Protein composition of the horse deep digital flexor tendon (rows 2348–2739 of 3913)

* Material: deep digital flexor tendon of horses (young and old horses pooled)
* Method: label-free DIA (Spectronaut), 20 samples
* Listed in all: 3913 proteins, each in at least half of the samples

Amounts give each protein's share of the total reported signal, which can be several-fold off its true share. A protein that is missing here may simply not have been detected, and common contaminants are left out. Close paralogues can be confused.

| Rank | Gene | Name | Share (ppm) |
| --- | --- | --- | --- |
| 2348 | ANO10 | Anoctamin | 19 |
| 2349 | A0A5F5PTR6 | Ig-like domain-containing protein | 19 |
| 2350 | NCEH1 | Neutral cholesterol ester hydrolase 1 | 19 |
| 2351 | DNASE2 | Deoxyribonuclease-2-alpha | 19 |
| 2352 | SGSH | N-sulfoglucosamine sulfohydrolase | 19 |
| 2353 | CLDN5 | Claudin | 19 |
| 2354 | CYP20A1 | Cytochrome P450 family 20 subfamily A member 1 | 19 |
| 2355 | MTARC2 | Mitochondrial amidoxime reducing component 2 | 19 |
| 2356 | LIMCH1 | LIM and calponin homology domains 1 | 19 |
| 2357 | LOC111775633 | Pro-cathepsin H | 19 |
| 2358 | BLOC1S1 | Biogenesis of lysosome-related organelles complex 1 subunit 1 | 19 |
| 2359 | HMOX1 | Heme oxygenase 1 | 19 |
| 2360 | SRRT | Arsenite-resistance protein 2 | 19 |
| 2361 | COX7A2L | Cytochrome c oxidase subunit 7A2 like | 19 |
| 2362 | NUP37 | Nucleoporin 37 | 19 |
| 2363 | RPA2 | Replication protein A2 | 19 |
| 2364 | GDF10 | Bone morphogenetic protein 3 | 19 |
| 2365 | FGF7 | Fibroblast growth factor | 19 |
| 2366 | PDK3 | Protein-serine/threonine kinase | 19 |
| 2367 | COL5A3 | Collagen type V alpha 3 chain | 19 |
| 2368 | ADAM17 | ADAM metallopeptidase domain 17 | 19 |
| 2369 | RPL9 | Large ribosomal subunit protein uL6 | 19 |
| 2370 | CDC5L | Cell division cycle 5 like | 19 |
| 2371 | STAT1 | Signal transducer and activator of transcription | 19 |
| 2372 | LOC100049837 | arylamine N-acetyltransferase | 19 |
| 2373 | OTULINL | OTU deubiquitinase with linear linkage specificity like | 19 |
| 2374 | CHMP6 | Charged multivesicular body protein 6 | 19 |
| 2375 | BAG1 | BAG family molecular chaperone regulator 1 | 19 |
| 2376 | UBA5 | Ubiquitin-like modifier-activating enzyme 5 | 19 |
| 2377 | CRYM | Ketimine reductase mu-crystallin | 19 |
| 2378 | MMRN1 | Multimerin 1 | 19 |
| 2379 | CMTM7 | CKLF like MARVEL transmembrane domain containing 7 | 19 |
| 2380 | PPP2R5E | Serine/threonine-protein phosphatase 2A 56 kDa regulatory subunit | 19 |
| 2381 | PRKAR2A | cAMP-dependent protein kinase type II-alpha regulatory subunit | 19 |
| 2382 | LOC100060748 | RAS p21 protein activator 4 | 19 |
| 2383 | SLC39A14 | Metal cation symporter ZIP14 | 19 |
| 2384 | ERP44 | Endoplasmic reticulum protein 44 | 19 |
| 2385 | PCCA | Propionyl-CoA carboxylase alpha chain, mitochondrial | 19 |
| 2386 | SAP18 | Histone deacetylase complex subunit SAP18 | 19 |
| 2387 | TSNAX | Translin-associated protein X | 19 |
| 2388 | DHX9 | RNA helicase | 19 |
| 2389 | NPEPL1 | Aminopeptidase like 1 | 19 |
| 2390 | SNX7 | Sorting nexin 7 | 19 |
| 2391 | APIP | Methylthioribulose-1-phosphate dehydratase | 19 |
| 2392 | DCTD | dCMP deaminase | 19 |
| 2393 | AACS | Acetoacetyl-CoA synthetase | 19 |
| 2394 | DRAP1 | DR1 associated protein 1 | 19 |
| 2395 | ELMO1 | Engulfment and cell motility 1 | 19 |
| 2396 | LOC100051878 | Cytochrome b-c1 complex subunit 6 | 19 |
| 2397 | NGEF | Neuronal guanine nucleotide exchange factor | 19 |
| 2398 | CHID1 | Chitinase domain-containing protein 1 | 19 |
| 2399 | SPART | Spartin | 19 |
| 2400 | ARL2BP | ADP-ribosylation factor-like protein 2-binding protein | 19 |
| 2401 | YIF1B | Protein YIF1 | 19 |
| 2402 | MICAL1 | F-actin monooxygenase | 19 |
| 2403 | LYPLA2 | palmitoyl-protein hydrolase | 19 |
| 2404 | RGN | Regucalcin | 19 |
| 2405 | CPT2 | Carnitine O-palmitoyltransferase 2, mitochondrial | 19 |
| 2406 | WIPF1 | WAS/WASL interacting protein family member 1 | 18 |
| 2407 | AP2A2 | AP-2 complex subunit alpha | 18 |
| 2408 | ALDH1A3 | Aldehyde dehydrogenase 1 family member A3 | 18 |
| 2409 | USP9X | ubiquitinyl hydrolase 1 | 18 |
| 2410 | DNAJA3 | DnaJ heat shock protein family (Hsp40) member A3 | 18 |
| 2411 | BCLAF1 | BCL2 associated transcription factor 1 | 18 |
| 2412 | ARMC10 | Armadillo repeat containing 10 | 18 |
| 2413 | LOC100067445 | Solute carrier family 23 member 1 | 18 |
| 2414 | SIRT2 | NAD-dependent protein deacetylase | 18 |
| 2415 | PCYT1A | choline-phosphate cytidylyltransferase | 18 |
| 2416 | MSRA | peptide-methionine (S)-S-oxide reductase | 18 |
| 2417 | TKFC | Triokinase/FMN cyclase | 18 |
| 2418 | POFUT1 | GDP-fucose protein O-fucosyltransferase 1 | 18 |
| 2419 | EXOC2 | Exocyst complex component 2 | 18 |
| 2420 | APOOL | MICOS complex subunit | 18 |
| 2421 | AP3D1 | Adaptor related protein complex 3 subunit delta 1 | 18 |
| 2422 | CORO1A | Coronin | 18 |
| 2423 | HS1BP3 | HCLS1 binding protein 3 | 18 |
| 2424 | GCA | Grancalcin | 18 |
| 2425 | CBX5 | Chromobox 5 | 18 |
| 2426 | COPS3 | COP9 signalosome complex subunit 3 | 18 |
| 2427 | VPS35L | VPS35 endosomal protein-sorting factor-like | 18 |
| 2428 | RPS15 | 40S ribosomal protein S15 | 18 |
| 2429 | MAPRE2 | Microtubule-associated protein RP/EB family member 2 | 18 |
| 2430 | AP1S2 | AP complex subunit sigma | 18 |
| 2431 | AGO3 | Protein argonaute-3 | 18 |
| 2432 | PRRC2C | Proline rich coiled-coil 2C | 18 |
| 2433 | ATP13A1 | Endoplasmic reticulum transmembrane helix translocase | 18 |
| 2434 | ITSN1 | Intersectin 1 | 18 |
| 2435 | COL5A1 | Collagen type V alpha 1 chain | 18 |
| 2436 | MPZL1 | Myelin protein zero like 1 | 18 |
| 2437 | AGPAT2 | 1-acylglycerol-3-phosphate O-acyltransferase 2 | 18 |
| 2438 | CD74 | CD74 molecule | 18 |
| 2439 | AIDA | Axin interactor, dorsalization associated | 18 |
| 2440 | FAP | Fibroblast activation protein alpha | 18 |
| 2441 | APBB1IP | Amyloid beta A4 precursor protein-binding family B member 1-interacting protein | 18 |
| 2442 | CHMP4A | Charged multivesicular body protein 4A | 18 |
| 2443 | SNRPF | Sm protein F | 18 |
| 2444 | SF3B6 | Splicing factor 3b subunit 6 | 18 |
| 2445 | UBE4A | Ubiquitin conjugation factor E4 | 18 |
| 2446 | SGCG | Gamma-sarcoglycan | 18 |
| 2447 | ACAP2 | Arf-GAP with coiled-coil, ANK repeat and PH domain-containing protein | 18 |
| 2448 | RNPS1 | RNA-binding protein with serine-rich domain 1 | 18 |
| 2449 | SH3KBP1 | SH3 domain containing kinase binding protein 1 | 18 |
| 2450 | ATAD1 | Outer mitochondrial transmembrane helix translocase | 18 |
| 2451 | LACTB2 | Translocating chain-associated membrane protein 1 | 18 |
| 2452 | MTURN | Maturin | 18 |
| 2453 | CETN2 | Centrin 2 | 18 |
| 2454 | NOVA1 | NOVA alternative splicing regulator 1 | 18 |
| 2455 | AP3M1 | AP-3 complex subunit mu-1 | 18 |
| 2456 | FIP1L1 | Pre-mRNA 3'-end-processing factor FIP1 | 18 |
| 2457 | COPG2 | Coatomer subunit gamma | 18 |
| 2458 | CYBC1 | Essential for reactive oxygen species protein | 18 |
| 2459 | ERBIN | Erbb2 interacting protein | 18 |
| 2460 | KPNA6 | Importin subunit alpha | 18 |
| 2461 | LSM7 | LSM7 homolog, U6 small nuclear RNA and mRNA degradation associated | 18 |
| 2462 | FRG1 | FSHD region 1 | 18 |
| 2463 | SPAG9 | Sperm associated antigen 9 | 18 |
| 2464 | FHL2 | Four and a half LIM domains 2 | 18 |
| 2465 | MAP1A | Microtubule associated protein 1A | 18 |
| 2466 | A0A3Q2HAH3 | Peptidoglycan recognition protein 2 | 18 |
| 2467 | LOXL1 | Lysyl oxidase like 1 | 18 |
| 2468 | NRF1 | Nuclear respiratory factor 1 | 18 |
| 2469 | ETF1 | Eukaryotic peptide chain release factor subunit 1 | 18 |
| 2470 | SLMAP | Sarcolemma associated protein | 18 |
| 2471 | CDC42EP1 | CDC42 effector protein 1 | 17 |
| 2472 | RP2 | Protein XRP2 | 17 |
| 2473 | ITPR2 | Inositol 1,4,5-trisphosphate receptor | 17 |
| 2474 | IBA57 | Iron-sulfur cluster assembly factor IBA57 | 17 |
| 2475 | STAM | Signal transducing adaptor molecule | 17 |
| 2476 | PSMD6 | 26S proteasome non-ATPase regulatory subunit 6 | 17 |
| 2477 | CUTC | Copper homeostasis protein cutC homolog | 17 |
| 2478 | SPIN1 | Spindlin 1 | 17 |
| 2479 | KIF13B | Kinesin family member 13B | 17 |
| 2480 | XRCC1 | X-ray repair cross complementing 1 | 17 |
| 2481 | C1QTNF7 | C1q and TNF related 7 | 17 |
| 2482 | LOC100053318 | Adhesion G protein-coupled receptor E2 | 17 |
| 2483 | EXOC4 | Exocyst complex component Sec8 | 17 |
| 2484 | WDR91 | WD repeat-containing protein 91 | 17 |
| 2485 | SIGMAR1 | Sigma non-opioid intracellular receptor 1 | 17 |
| 2486 | EPN2 | Epsin 2 | 17 |
| 2487 | VPS37C | VPS37C subunit of ESCRT-I | 17 |
| 2488 | SGCB | Beta-sarcoglycan | 17 |
| 2489 | ANKH | ANKH inorganic pyrophosphate transport regulator | 17 |
| 2490 | PRKG1 | cGMP-dependent protein kinase | 17 |
| 2491 | TARDBP | TAR DNA-binding protein 43 | 17 |
| 2492 | ACBD3 | Acyl-CoA binding domain containing 3 | 17 |
| 2493 | EML1 | EMAP like 1 | 17 |
| 2494 | LOC100050797 | Interferon-induced transmembrane protein 1-like | 17 |
| 2495 | FSTL1 | Follistatin-related protein 1 | 17 |
| 2496 | PLEKHA5 | Pleckstrin homology domain containing A5 | 17 |
| 2497 | CSNK2B | Casein kinase II subunit beta | 17 |
| 2498 | ME2 | Malic enzyme | 17 |
| 2499 | HTATIP2 | Oxidoreductase HTATIP2 | 17 |
| 2500 | GOLIM4 | Golgi integral membrane protein 4 | 17 |
| 2501 | CHD4 | DNA helicase | 17 |
| 2502 | PTPN11 | Tyrosine-protein phosphatase non-receptor type | 17 |
| 2503 | WDR5 | WD repeat domain 5 | 17 |
| 2504 | COMT | catechol O-methyltransferase | 17 |
| 2505 | BCR | BCR activator of RhoGEF and GTPase | 17 |
| 2506 | NMNAT1 | Nicotinamide nucleotide adenylyltransferase 1 | 17 |
| 2507 | SNRPC | U1 small nuclear ribonucleoprotein C | 17 |
| 2508 | IFIT5 | Interferon induced protein with tetratricopeptide repeats 5 | 17 |
| 2509 | DIP2B | Disco interacting B | 17 |
| 2510 | POLR2C | RNA polymerase II subunit C | 17 |
| 2511 | PHGDH | D-3-phosphoglycerate dehydrogenase | 17 |
| 2512 | DDX42 | RNA helicase | 17 |
| 2513 | RHOT1 | Ras homolog family member T1 | 17 |
| 2514 | U2AF2 | Splicing factor U2AF subunit | 17 |
| 2515 | STARD10 | StAR related lipid transfer domain containing 10 | 17 |
| 2516 | TSPAN8 | Tetraspanin | 17 |
| 2517 | WASHC4 | WASH complex subunit 4 | 17 |
| 2518 | SMARCA4 | SWI/SNF related, matrix associated, actin dependent regulator of chromatin, subfamily a, member 4 | 17 |
| 2519 | WBP11 | WW domain binding protein 11 | 17 |
| 2520 | EXOC5 | Exocyst complex component 5 | 17 |
| 2521 | PTPRC | protein-tyrosine-phosphatase | 17 |
| 2522 | TBL2 | Transducin beta like 2 | 17 |
| 2523 | HHIPL1 | HHIP like 1 | 17 |
| 2524 | ISG15 | ISG15 ubiquitin like modifier | 17 |
| 2525 | GTF2I | Ral transcription factor IIi | 17 |
| 2526 | BAX | BCL2 associated X, apoptosis regulator | 17 |
| 2527 | COLGALT1 | procollagen galactosyltransferase | 17 |
| 2528 | PXDN | Peroxidasin | 17 |
| 2529 | KLKB1 | Kallikrein B1 | 17 |
| 2530 | TRIR | Telomerase RNA component interacting RNase | 17 |
| 2531 | UBXN7 | UBX domain protein 7 | 17 |
| 2532 | WDR44 | WD repeat-containing protein 44 | 17 |
| 2533 | IL16 | Pro-interleukin-16 | 17 |
| 2534 | EPN1 | Epsin 1 | 17 |
| 2535 | CXCL12 | Stromal cell-derived factor 1 | 17 |
| 2536 | THTPA | Thiamine-triphosphatase | 17 |
| 2537 | MASP2 | MBL associated serine protease 2 | 17 |
| 2538 | MPP1 | 55 kDa erythrocyte membrane protein | 17 |
| 2539 | CGNL1 | Cingulin like 1 | 17 |
| 2540 | RAP2B | Ras-related protein Rap-2 | 17 |
| 2541 | MOSPD2 | Motile sperm domain containing 2 | 17 |
| 2542 | RRAD | RRAD, Ras related glycolysis inhibitor and calcium channel regulator | 16 |
| 2543 | LOC100065387 | Carcinoembryonic antigen-related cell adhesion molecule 1 isoform 4L | 16 |
| 2544 | VAMP5 | Vesicle associated membrane protein 5 | 16 |
| 2545 | STT3B | dolichyl-diphosphooligosaccharide--protein glycotransferase | 16 |
| 2546 | PMPCB | Mitochondrial-processing peptidase subunit beta | 16 |
| 2547 | STAM2 | Signal transducing adaptor molecule 2 | 16 |
| 2548 | CNTN1 | Contactin-1 | 16 |
| 2549 | FBLIM1 | Filamin binding LIM protein 1 | 16 |
| 2550 | HMGCL | Hydroxymethylglutaryl-CoA lyase, mitochondrial | 16 |
| 2551 | LOC100051526 | Low affinity immunoglobulin gamma Fc region receptor III-A | 16 |
| 2552 | PSPH | Phosphoserine phosphatase | 16 |
| 2553 | RANBP3 | RAN binding protein 3 | 16 |
| 2554 | PPFIBP1 | PPFIA binding protein 1 | 16 |
| 2555 | SPTA1 | Spectrin alpha, erythrocytic 1 | 16 |
| 2556 | NRP2 | Neuropilin | 16 |
| 2557 | SIAE | Sialic acid acetylesterase | 16 |
| 2558 | OPTN | Optineurin | 16 |
| 2559 | GPD2 | Glycerol-3-phosphate dehydrogenase | 16 |
| 2560 | PAM | Peptidylglycine alpha-amidating monooxygenase | 16 |
| 2561 | DRG2 | Developmentally regulated GTP binding protein 2 | 16 |
| 2562 | GOPC | Golgi associated PDZ and coiled-coil motif containing | 16 |
| 2563 | P4HA1 | Prolyl 4-hydroxylase subunit alpha-1 | 16 |
| 2564 | ATE1 | Arginyl-tRNA--protein transferase 1 | 16 |
| 2565 | BABAM1 | BRISC and BRCA1-A complex member 1 | 16 |
| 2566 | CSNK2A1 | non-specific serine/threonine protein kinase | 16 |
| 2567 | EPHX2 | Epoxide hydrolase 2 | 16 |
| 2568 | INMT | Indolethylamine N-methyltransferase | 16 |
| 2569 | NRP1 | Neuropilin | 16 |
| 2570 | CAMK1D | Calcium/calmodulin dependent protein kinase ID | 16 |
| 2571 | LRRFIP1 | LRR binding FLII interacting protein 1 | 16 |
| 2572 | POLR2B | DNA-directed RNA polymerase | 16 |
| 2573 | TRAPPC1 | Trafficking protein particle complex subunit | 16 |
| 2574 | HEXA | Beta-hexosaminidase | 16 |
| 2575 | CD2BP2 | CD2 cytoplasmic tail binding protein 2 | 16 |
| 2576 | ETFDH | Electron transfer flavoprotein-ubiquinone oxidoreductase | 16 |
| 2577 | TIMM44 | Translocase of inner mitochondrial membrane 44 | 16 |
| 2578 | MAN1A1 | alpha-1,2-Mannosidase | 16 |
| 2579 | GALK2 | Galactokinase 2 | 16 |
| 2580 | ELOC | Elongin-C | 16 |
| 2581 | CAB39L | Calcium binding protein 39 like | 16 |
| 2582 | SYNJ2BP | Synaptojanin 2 binding protein | 16 |
| 2583 | BAK1 | BCL2 antagonist/killer 1 | 16 |
| 2584 | EPM2AIP1 | EPM2A interacting protein 1 | 16 |
| 2585 | CCAR1 | Cell division cycle and apoptosis regulator 1 | 16 |
| 2586 | BCAP29 | B-cell receptor-associated protein | 16 |
| 2587 | BUD31 | Protein BUD31 homolog | 16 |
| 2588 | ITCH | E3 ubiquitin-protein ligase | 16 |
| 2589 | TSC22D2 | TSC22 domain family member 2 | 16 |
| 2590 | HSPH1 | Heat shock protein 105 kDa | 16 |
| 2591 | RBM17 | Splicing factor 45 | 16 |
| 2592 | GSTZ1 | maleylacetoacetate isomerase | 16 |
| 2593 | LOC100061639 | Butyrophilin-like protein 10 | 16 |
| 2594 | HACD2 | Very-long-chain (3R)-3-hydroxyacyl-CoA dehydratase | 16 |
| 2595 | LARP1 | La ribonucleoprotein 1, translational regulator | 16 |
| 2596 | WDFY1 | WD repeat and FYVE domain containing 1 | 16 |
| 2597 | ACSL5 | Long-chain-fatty-acid--CoA ligase | 16 |
| 2598 | GOLPH3 | Golgi phosphoprotein 3 | 16 |
| 2599 | PDZD11 | PDZ domain-containing protein 11 | 16 |
| 2600 | TBC1D15 | TBC1 domain family member 15 | 16 |
| 2601 | SNRPD1 | Small nuclear ribonucleoprotein Sm D1 | 16 |
| 2602 | MCRIP1 | MAPK regulated corepressor interacting protein 1 | 16 |
| 2603 | GRHPR | Glyoxylate and hydroxypyruvate reductase | 16 |
| 2604 | AGL | Glycogen debranching enzyme | 16 |
| 2605 | SUPT4H1 | SPT4 homolog, DSIF elongation factor subunit | 16 |
| 2606 | HTATSF1 | HIV-1 Tat specific factor 1 | 16 |
| 2607 | STAT6 | Signal transducer and activator of transcription | 16 |
| 2608 | TRADD | Tumor necrosis factor receptor type 1-associated DEATH domain protein | 16 |
| 2609 | PPP2R5C | Serine/threonine-protein phosphatase 2A 56 kDa regulatory subunit | 16 |
| 2610 | UBE2H | E2 ubiquitin-conjugating enzyme | 16 |
| 2611 | DIAPH2 | Diaphanous related formin 2 | 16 |
| 2612 | CARMIL1 | Capping protein regulator and myosin 1 linker 1 | 16 |
| 2613 | HMGB3 | High mobility group box 3 | 16 |
| 2614 | HERC4 | HECT and RLD domain containing E3 ubiquitin protein ligase 4 | 16 |
| 2615 | EXOSC4 | Exosome component 4 | 16 |
| 2616 | ARMCX3 | Armadillo repeat containing X-linked 3 | 16 |
| 2617 | TBL1XR1 | TBL1X/Y related 1 | 16 |
| 2618 | LOC100054696 | DnaJ homolog subfamily A member 1 | 16 |
| 2619 | CTBP2 | C-terminal binding protein 2 | 16 |
| 2620 | CDV3 | CDV3 homolog | 15 |
| 2621 | COMMD4 | COMM domain containing 4 | 15 |
| 2622 | EPS15 | Epidermal growth factor receptor pathway substrate 15 | 15 |
| 2623 | SEMA3B | Semaphorin 3B | 15 |
| 2624 | GRPEL1 | GrpE protein homolog 1, mitochondrial | 15 |
| 2625 | CNPY4 | Canopy FGF signaling regulator 4 | 15 |
| 2626 | TAP2 | ABC-type antigen peptide transporter | 15 |
| 2627 | CYFIP2 | Cytoplasmic FMR1-interacting protein | 15 |
| 2628 | DCTN6 | Dynactin subunit 6 | 15 |
| 2629 | PABPN1 | Poly(A) binding protein nuclear 1 | 15 |
| 2630 | AKT1 | RAC-alpha serine/threonine-protein kinase | 15 |
| 2631 | FNBP1 | Formin binding protein 1 | 15 |
| 2632 | DOHH | Deoxyhypusine hydroxylase | 15 |
| 2633 | DYNC1I2 | Cytoplasmic dynein 1 intermediate chain 2 | 15 |
| 2634 | CTDSP1 | CTD small phosphatase 1 | 15 |
| 2635 | C2H1orf50 | Uncharacterized protein | 15 |
| 2636 | CPT1A | carnitine O-palmitoyltransferase | 15 |
| 2637 | LOXL3 | Lysyl oxidase homolog | 15 |
| 2638 | MAT1A | S-adenosylmethionine synthase | 15 |
| 2639 | STXBP1 | Syntaxin-binding protein 1 | 15 |
| 2640 | NUP54 | Nucleoporin 54 | 15 |
| 2641 | PRCP | Prolylcarboxypeptidase | 15 |
| 2642 | ENPP2 | Ectonucleotide pyrophosphatase/phosphodiesterase 2 | 15 |
| 2643 | RGS3 | Regulator of G protein signaling 3 | 15 |
| 2644 | KIAA1217 | KIAA1217 | 15 |
| 2645 | MSRB3 | L-methionine (R)-S-oxide reductase | 15 |
| 2646 | PYCR2 | Pyrroline-5-carboxylate reductase | 15 |
| 2647 | JAGN1 | Protein jagunal homolog 1 | 15 |
| 2648 | LAMTOR2 | Late endosomal/lysosomal adaptor, MAPK and MTOR activator 2 | 15 |
| 2649 | SERPINB10 | Serpin B10 | 15 |
| 2650 | SRP54 | Signal recognition particle 54 kDa protein | 15 |
| 2651 | CXorf38 | Chromosome X open reading frame 38 | 15 |
| 2652 | NAPRT | Nicotinate phosphoribosyltransferase | 15 |
| 2653 | LLGL1 | LLGL scribble cell polarity complex component 1 | 15 |
| 2654 | SAT2 | Spermidine/spermine N1-acetyltransferase family member 2 | 15 |
| 2655 | G3BP2 | G3BP stress granule assembly factor 2 | 15 |
| 2656 | EIF4G3 | Eukaryotic translation initiation factor 4 gamma 3 | 15 |
| 2657 | NFKB2 | Nuclear factor kappa B subunit 2 | 15 |
| 2658 | IDH3G | Isocitrate dehydrogenase | 15 |
| 2659 | RAP1GDS1 | Rap1 GTPase-GDP dissociation stimulator 1 | 15 |
| 2660 | CCDC47 | PAT complex subunit CCDC47 | 15 |
| 2661 | ARFGAP2 | ADP-ribosylation factor GTPase-activating protein 2 | 15 |
| 2662 | SHC1 | SHC-transforming protein 1 | 15 |
| 2663 | PRUNE1 | Prune exopolyphosphatase 1 | 15 |
| 2664 | DPP9 | Dipeptidyl peptidase 9 | 15 |
| 2665 | STMN1 | Stathmin | 15 |
| 2666 | CTSK | Cathepsin K | 15 |
| 2667 | WASHC1 | WH2 domain-containing protein | 15 |
| 2668 | SEH1L | SEH1 like nucleoporin | 15 |
| 2669 | MAPK10 | Stress-activated protein kinase JNK | 15 |
| 2670 | CTSA | Carboxypeptidase | 15 |
| 2671 | SDC4 | Syndecan | 15 |
| 2672 | EXOC1 | Exocyst complex component 1 | 15 |
| 2673 | RNASET2 | Ribonuclease T2 | 15 |
| 2674 | DDX46 | ATP-dependent RNA helicase | 15 |
| 2675 | MT-ND5 | NADH-ubiquinone oxidoreductase chain 5 | 15 |
| 2676 | IGFBP4 | Insulin-like growth factor-binding protein 4 | 15 |
| 2677 | MYL2 | Myosin regulatory light chain 2, ventricular/cardiac muscle isoform | 15 |
| 2678 | FAM98B | Family with sequence similarity 98 member B | 15 |
| 2679 | ART4 | NAD(P)(+)--arginine ADP-ribosyltransferase | 15 |
| 2680 | GOLT1B | Golgi transport 1B | 15 |
| 2681 | RBPJ | Recombination signal binding protein for immunoglobulin kappa J region | 15 |
| 2682 | NT5DC1 | 5'-nucleotidase domain containing 1 | 15 |
| 2683 | SEC24D | SEC24 homolog D, COPII coat complex component | 15 |
| 2684 | SMARCA5 | SWI/SNF related, matrix associated, actin dependent regulator of chromatin, subfamily a, member 5 | 15 |
| 2685 | COL4A5 | Collagen type IV alpha 5 chain | 15 |
| 2686 | CCN3 | CCN family member 3 | 15 |
| 2687 | GNPNAT1 | Glucosamine 6-phosphate N-acetyltransferase | 15 |
| 2688 | NEXN | Nexilin F-actin binding protein | 15 |
| 2689 | PIK3C3 | Phosphatidylinositol 3-kinase catalytic subunit type 3 | 15 |
| 2690 | PTPN6 | Tyrosine-protein phosphatase non-receptor type | 15 |
| 2691 | JAK1 | Tyrosine-protein kinase | 15 |
| 2692 | YY1 | YY1 transcription factor | 15 |
| 2693 | COPS5 | COP9 signalosome subunit 5 | 15 |
| 2694 | CALHM2 | Calcium homeostasis modulator family member 2 | 15 |
| 2695 | LOC100058979 | Proteasome assembly chaperone 2 | 15 |
| 2696 | NEK7 | NEK6-subfamily protein kinase | 15 |
| 2697 | LIMD1 | LIM domain-containing protein 1 | 15 |
| 2698 | COMMD8 | COMM domain containing 8 | 15 |
| 2699 | AVEN | Apoptosis and caspase activation inhibitor | 15 |
| 2700 | AASS | Aminoadipate-semialdehyde synthase | 15 |
| 2701 | STAU1 | Staufen double-stranded RNA binding protein 1 | 15 |
| 2702 | IWS1 | Interacts with SUPT6H, CTD assembly factor 1 | 14 |
| 2703 | PRX | Periaxin | 14 |
| 2704 | COQ8A | Atypical kinase COQ8A, mitochondrial | 14 |
| 2705 | IGF2R | Insulin like growth factor 2 receptor | 14 |
| 2706 | UBL4A | Ubiquitin-like protein 4A | 14 |
| 2707 | BPNT1 | 3'(2'),5'-bisphosphate nucleotidase 1 | 14 |
| 2708 | LRRN4CL | LRRN4 C-terminal like | 14 |
| 2709 | CLN5 | CLN5 intracellular trafficking protein | 14 |
| 2710 | NPC1 | NPC intracellular cholesterol transporter 1 | 14 |
| 2711 | RAE1 | Rae1 protein homolog | 14 |
| 2712 | MGMT | Methylated-DNA--protein-cysteine methyltransferase | 14 |
| 2713 | CYRIA | CYFIP-related Rac1 interactor A | 14 |
| 2714 | RAB3D | Ras-related protein Rab-3 | 14 |
| 2715 | LYPLAL1 | palmitoyl-protein hydrolase | 14 |
| 2716 | IQGAP2 | IQ motif containing GTPase activating protein 2 | 14 |
| 2717 | DSG1 | Desmoglein 1 | 14 |
| 2718 | GIT2 | GIT ArfGAP 2 | 14 |
| 2719 | ADPRH | ADP-ribosylarginine hydrolase | 14 |
| 2720 | CC2D1A | Coiled-coil and C2 domain containing 1A | 14 |
| 2721 | OSBPL9 | Oxysterol-binding protein | 14 |
| 2722 | PACS1 | Phosphofurin acidic cluster sorting protein 1 | 14 |
| 2723 | ABAT | 4-aminobutyrate aminotransferase, mitochondrial | 14 |
| 2724 | TRA2A | Transformer 2 alpha homolog | 14 |
| 2725 | TMEM231 | Transmembrane protein 231 | 14 |
| 2726 | PPP1R14B | Protein phosphatase 1 regulatory subunit 14 | 14 |
| 2727 | TMEM47 | Transmembrane protein 47 | 14 |
| 2728 | NADK2 | NAD(+) kinase | 14 |
| 2729 | EXOC6B | Exocyst complex component | 14 |
| 2730 | COL8A2 | Collagen type VIII alpha 2 chain | 14 |
| 2731 | ACAA1 | Acetyl-CoA acyltransferase 1 | 14 |
| 2732 | SLTM | SAFB like transcription modulator | 14 |
| 2733 | SMAD3 | Mothers against decapentaplegic homolog | 14 |
| 2734 | SFRP1 | Secreted frizzled-related protein 1 | 14 |
| 2735 | LTBP1 | Latent transforming growth factor beta binding protein 1 | 14 |
| 2736 | DEGS1 | Sphingolipid delta(4)-desaturase DES1 | 14 |
| 2737 | FUBP3 | Far upstream element binding protein 3 | 14 |
| 2738 | EXOC7 | Exocyst complex component 7 | 14 |
| 2739 | UBXN4 | UBX domain-containing protein 4 | 14 |